Uncharacterized protein (5569705) in Aedes aegypti

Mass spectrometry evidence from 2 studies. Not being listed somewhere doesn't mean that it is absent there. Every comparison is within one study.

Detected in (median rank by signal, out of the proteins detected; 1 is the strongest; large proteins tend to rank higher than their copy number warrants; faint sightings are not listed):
* testis (Aedes aegypti with Wolbachia pipientis) [no. 910 of 2400 (1 study)]
* embryo (Aedes aegypti with Wolbachia pipientis) [no. 650 of 1000 (1 study)]
* Aag-2 cells [no. 860 of 1400 (1 study)]